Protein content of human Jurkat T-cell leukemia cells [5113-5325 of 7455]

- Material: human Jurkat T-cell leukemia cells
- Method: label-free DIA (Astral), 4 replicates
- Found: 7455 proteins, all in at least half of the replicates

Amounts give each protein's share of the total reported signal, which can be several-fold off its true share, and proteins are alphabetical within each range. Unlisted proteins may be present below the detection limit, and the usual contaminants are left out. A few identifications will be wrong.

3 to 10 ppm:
gene_name	protein_id
ABAT	P80404
ABRAXAS1	Q6UWZ7
AKAP10	O43572
ALKBH3	Q96Q83
AMPD3	Q01432
AMZ2	Q86W34
ANKRD50	Q9ULJ7
AP4M1	O00189
AP4S1	Q9Y587
AP5M1	Q9H0R1
ARG2	P78540
ARL15	Q9NXU5
ARRB1	P49407
ASDURF	L0R819
ASPM	Q8IZT6
ATF1	P18846
B3GALT6	Q96L58
BCL10	O95999
BIN3	Q9NQY0
BLOC1S6	Q9UL45
BPGM	P07738
C15orf39	Q6ZRI6
C1orf198	Q9H425
C3	P01024
C5orf22	Q49AR2
CASK	O14936
CCDC85C	A6NKD9
CD28	P10747
CDC25C	P30307
CDC42BPA	Q5VT25
CDC7	O00311
CDH2	P19022
CDK10	Q15131
CDK13	Q14004
CDK8	P49336
CENPC	Q03188
CEP152	O94986
CEP290	O15078
CEP78	Q5JTW2
CREG1	O75629
CSNK1E	P49674
CTU2	Q2VPK5
DAAM1	Q9Y4D1
DCAF6	Q58WW2
DENND6A	Q8IWF6
DGAT1	O75907
DGKE	P52429
DHRS7B	Q6IAN0
DIS3L2	Q8IYB7
DLGAP4	Q9Y2H0
DOP1B	Q9Y3R5
DPH6	Q7L8W6
DTL	Q9NZJ0
DYNC2H1	Q8NCM8
EGLN1	Q9GZT9
EIF2AK1	Q9BQI3
ERCC1	P07992
ERO1B	Q86YB8
EYA3	Q99504
FAIM	Q9NVQ4
FAM118A	Q9NWS6
FAM3A	P98173
FAT1	Q14517
FBH1	Q8NFZ0
FBXL6	Q8N531
FLVCR1	Q9Y5Y0
FOXP4	Q8IVH2
FRYL	O94915
FYCO1	Q9BQS8
GATC	O43716
GMEB2	Q9UKD1
GPAT4	Q86UL3
GPD2	P43304
GRAP	Q13588
GSTCD	Q8NEC7
GTF2A1	P52655
GTPBP8	Q8N3Z3
HEATR5B	Q9P2D3
HELZ	P42694
IP6K1	Q92551
JUNB	P17275
KAT8	Q9H7Z6
KLHL7	Q8IXQ5
KMT2A	Q03164
KPTN	Q9Y664
LAT	O43561
LIMK2	P53671
LRRC41	Q15345
LRRC42	Q9Y546
MADD	Q8WXG6
MARF1	Q9Y4F3
MARK2	Q7KZI7
MARK3	P27448
MBNL1	Q9NR56
MCUB	Q9NWR8
METTL15	A6NJ78
MIB1	Q86YT6
MICAL1	Q8TDZ2
MICOS10	Q5TGZ0
MICU2	Q8IYU8
MIER1	Q8N108
MKNK1	Q9BUB5
MORC3	Q14149
MRPL42	Q9Y6G3
MRPL43	Q8N983
MRTFB	Q9ULH7
MTFR2	Q6P444
MTHFSD	Q2M296
MTIF2	P46199
MTMR12	Q9C0I1
MTMR14	Q8NCE2
MTO1	Q9Y2Z2
NAA16	Q6N069
NDRG2	Q9UN36
NEK5	Q6P3R8
NEMP1	O14524
NF1	P21359
NFATC3	Q12968
NPRL3	Q12980
NRBF2	Q96F24
NSMCE1	Q8WV22
NSUN7	Q8NE18
OPTN	Q96CV9
OR14J1	Q9UGF5
PACC1	Q9H813
PARL	Q9H300
PARP16	Q8N5Y8
PCCA	P05165
PCTP	Q9UKL6
PDE4DIP	Q5VU43
PHC3	Q8NDX5
PHF20	Q9BVI0
PITPNC1	Q9UKF7
PLEKHO2	Q8TD55
PMS2	P54278
POC1A	Q8NBT0
PPFIBP1	Q86W92
PPP1R21	Q6ZMI0
PRKD2	Q9BZL6
PTGR2	Q8N8N7
PUSL1	Q8N0Z8
PYROXD1	Q8WU10
QPCTL	Q9NXS2
QSER1	Q2KHR3
RAB11FIP5	Q9BXF6
RAB23	Q9ULC3
RAB6B	Q9NRW1
RABGAP1L	Q5R372
RBIS	Q8N0T1
RBM15B	Q8NDT2
RCHY1	Q96PM5
RGS14	O43566
RNF168	Q8IYW5
RRM2B	Q7LG56
RXRB	P28702
S100A10	P60903
SAMD4B	Q5PRF9
SAMSN1	Q9NSI8
SASS6	Q6UVJ0
SELL	P14151
SEPHS2	Q99611
SHKBP1	Q8TBC3
SHQ1	Q6PI26
SLC7A11	Q9UPY5
SLC9A1	P19634
SMARCA1	P28370
SMG7	Q92540
SMURF1	Q9HCE7
SPECC1L	Q69YQ0
STK11IP	Q8N1F8
STRIP1	Q5VSL9
TANGO6	Q9C0B7
TAPT1	Q6NXT6
TBC1D17	Q9HA65
TBC1D2B	Q9UPU7
TIMM23	O14925
TIMM8B	Q9Y5J9
TJP2	Q9UDY2
TM9SF1	O15321
TMED3	Q9Y3Q3
TMEM245	Q9H330
TMEM68	Q96MH6
TMPPE	Q6ZT21
TNIP1	Q15025
TP53BP2	Q13625
TRAPPC6A	O75865
TRIM4	Q9C037
TRMT11	Q7Z4G4
TRMT61B	Q9BVS5
TRUB2	O95900
TSEN15	Q8WW01
TSEN2	Q8NCE0
TSPAN14	Q8NG11
UBE2T	Q9NPD8
UBQLN4	Q9NRR5
ULBP2/RAET1L/RAET1G	Q9BZM5
USP4	Q13107
UVRAG	Q9P2Y5
UXS1	Q8NBZ7
VAMP2	P63027
VEZT	Q9HBM0
VPS8	Q8N3P4
VRK3	Q8IV63
WDR20	Q8TBZ3
WDR35	Q9P2L0
WDR7	Q9Y4E6
WEE1	P30291
XIAP	P98170
ZCCHC10	Q8TBK6
ZFYVE21	Q9BQ24
ZFYVE26	Q68DK2
ZHX3	Q9H4I2
ZNF143	P52747